Title: SM 18:0;O2/16:0

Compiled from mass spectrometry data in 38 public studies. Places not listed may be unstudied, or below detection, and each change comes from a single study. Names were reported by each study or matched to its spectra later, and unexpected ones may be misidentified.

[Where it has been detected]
  blood plasma (Homo sapiens) — 6 studies
  blood plasma (Mus musculus) — 6 studies
  heart (Mus musculus) — 3 studies
  blood serum (Homo sapiens) — 2 studies
  liver (Homo sapiens) — 1 study
  urine (Homo sapiens) — 1 study
  dedifferentiated liposarcoma cells (Homo sapiens) — 1 study
  CD4+ T cells (Homo sapiens) — 1 study
  breast milk (Homo sapiens) — 1 study
  esophagus (Homo sapiens) — 1 study
  Jurkat cells (Homo sapiens) — 1 study
  activated T cell blasts (Homo sapiens) — 1 study
  A549 cells (Homo sapiens) — 1 study
  A549 cells (Homo sapiens with Rickettsia parkeri) — 1 study
  HCT116 spheroids (Homo sapiens) — 1 study
  HT-29 spheroids (Homo sapiens) — 1 study
  U2OS cells (Homo sapiens) — 1 study
  feces (Homo sapiens) — 1 study
  HT-1080 cells (Homo sapiens) — 1 study
  brain (Mesocricetus auratus) — 1 study
  adrenal gland (Mus musculus) — 1 study
  kidney (Mus musculus) — 1 study
  small intestine (Mus musculus) — 1 study
  testis (Mus musculus) — 1 study
  cecal contents (Mus musculus) — 1 study
  cecal contents (Mus musculus with Clostridioides difficile) — 1 study
  feces (Mus musculus) — 1 study
  RAW264.7 cells (Mus musculus) — 1 study
  blood serum (Mus musculus) — 1 study
  cortical neurons (Mus musculus) — 1 study
  lung (Mus musculus) — 1 study
  lung (Mus musculus with Mycobacterium tuberculosis) — 1 study
  liver (Mus musculus) — 1 study
  inguinal adipose tissue (Mus musculus) — 1 study
  perigonadal adipose tissue (Mus musculus) — 1 study
  heart ventricle (Mus musculus) — 1 study

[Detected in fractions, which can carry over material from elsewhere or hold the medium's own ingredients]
  corpus luteum, lipid droplets (Bos taurus) — 1 study
  skeletal muscle, mitochondria (Homo sapiens) — 1 study
  RAW264.7 cells, dense microsomes (Mus musculus) — 1 study
  RAW264.7 cells, mitochondria (Mus musculus) — 1 study
  RAW264.7 cells, nucleus (Mus musculus) — 1 study
  RAW264.7 cells, plasma membrane (Mus musculus) — 1 study
  heart, mitochondria (Mus musculus) — 1 study
  kidney cortex, mitochondria (Rattus norvegicus) — 1 study

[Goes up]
  swim training (4 weeks) vs non-swimming — blood plasma of adult male FVB/N mice — 1.5× (n=6)
  high-fat diet for 10 weeks vs chow diet, both in adult mice — blood plasma of male C57BL/6 mice — 2.1× (n=10)
  30 h after C. difficile challenge vs before challenge — cecal content of cefoperazone-treated adult C57BL/6 mice — 1.9× (n=7)
  atorvastatin (72 h) vs untreated — patient-derived dedifferentiated liposarcoma cell lines — 1.6× (n=18)
  cerulenin (IC50, 48 h) vs control — human HCT 116 colorectal cancer spheroids — 1.9× (n=5)
  VLCAD knockout vs wild type, both on chow diet and fed — hearts of seven-month-old male mice on a chow diet, fed — 1.6× (n=9)
  alkylglycerol diet vs standard chow, in dilated cardiomyopathy — ventricles of 26-week-old female mice — 1.6× (n=7)
  alkylglycerol diet vs standard chow, in non-transgenic mice — ventricles of 26-week-old female mice — 1.8× (n=11)
  alkylglycerol diet vs standard chow, in non-transgenic mice — ventricles of 26-week-old male mice — 1.7× (n=7)
  cirrhosis vs normal liver — liver biopsies from human patients — 1.7× (n=20)
  12 weeks after Mycobacterium tuberculosis infection vs uninfected — lung of adult female BALB/c mice — 1.9× (n=5)

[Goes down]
  dimerizer (24 h) vs untreated — human U2OS osteosarcoma cells expressing Dmr-PERK — 1.5× (n=3)